## Human host proteins in the insoluble pellet of lyophilized fecal microbiota transplant

A lyophilized fecal microbiota transplant is freeze-dried donor stool given to restore the gut community in patients with recurrent Clostridioides difficile infection. The product was resuspended in water and centrifuged, and the insoluble pellet was analysed. Only human host proteins are listed; the bulk of the material is microbial.

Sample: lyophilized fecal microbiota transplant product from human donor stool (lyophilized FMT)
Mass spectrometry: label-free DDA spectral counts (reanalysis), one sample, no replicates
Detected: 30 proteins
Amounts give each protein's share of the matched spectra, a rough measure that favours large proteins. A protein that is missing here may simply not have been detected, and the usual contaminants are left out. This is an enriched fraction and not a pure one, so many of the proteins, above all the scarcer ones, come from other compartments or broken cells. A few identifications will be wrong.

Sucrase-isomaltase, intestinal (SI): 12%, usual location: apical cell membrane; Maltase-glucoamylase (MGAM): 9.1%, usual location: apical cell membrane; Cadherin-related family member 2 (CDHR2): 7.3%, usual location: apical cell membrane and cell projection; Dipeptidyl peptidase 4 (DPP4): 5.8%, usual location: secreted and cell membrane; Immunoglobulin kappa constant (IGKC): 4.7%, usual location: secreted and cell membrane; IgGFc-binding protein (FCGBP): 4.4%, usual location: secreted; Aminopeptidase N (ANPEP): 4.4%, usual location: cell membrane; Pancreatic alpha-amylase (AMY2A): 3.5%, usual location: secreted and extracellular space; Serine protease 1 (PRSS1): 3.5%, usual location: secreted and extracellular space; Chymotrypsin-like elastase family member 3A (CELA3A): 3.2%.
Immunoglobulin heavy constant alpha 1 (IGHA1): 2.9%, usual location: secreted and cell membrane; Meprin A subunit beta (MEP1B): 2.6%, usual location: cell membrane and secreted; Alpha-1-antitrypsin (SERPINA1): 2.3%, usual location: secreted and endoplasmic reticulum; Polymeric immunoglobulin receptor (PIGR): 2.3%, usual location: cell membrane and secreted; Calcium-activated chloride channel regulator 1 (CLCA1): 2%, usual location: secreted and extracellular space; Zinc-alpha-2-glycoprotein (AZGP1): 2%, usual location: secreted; Superoxide dismutase [Cu-Zn] (SOD1): 2%, usual location: cytoplasm and nucleus; Methanethiol oxidase (SELENBP1): 1.8%, usual location: nucleus and cytoplasm; Kallikrein-1 (KLK1): 1.5%; Adenosine deaminase (ADA): 1.2%, usual location: cell membrane and cell junction.
Xaa-Pro dipeptidase (PEPD): 1.2%; Chymotrypsin-C (CTRC): 1.2%; Glyceraldehyde-3-phosphate dehydrogenase (GAPDH): 1.2%, usual location: cytoplasm and cytosol; Cell adhesion molecule CEACAM5 (CEACAM5): 0.88%, usual location: cell membrane and apical cell membrane; Chymotrypsin-like elastase family member 2A (CELA2A): 0.88%, usual location: secreted; Aminopeptidase NAALADL1 (NAALADL1): 0.88%, usual location: apical cell membrane; Trypsin-2 (PRSS2): 0.88%, usual location: secreted and extracellular space; Carboxypeptidase A1 (CPA1): 0.88%, usual location: secreted; Pancreatic triacylglycerol lipase (PNLIP): 0.88%, usual location: secreted; Immunoglobulin kappa variable 2D-28 (IGKV2D-28): 0.88%, usual location: secreted and cell membrane.

Small-intestinal brush-border enzymes lead the list: sucrase-isomaltase, maltase-glucoamylase, dipeptidyl peptidase 4, aminopeptidase N and meprin B, together with the microvillar protocadherin CDHR2. This points to shed enterocyte membrane in the stool, alongside pancreatic proteases and secretory immunoglobulin A. Values are each protein's share of the human spectra, not absolute amounts.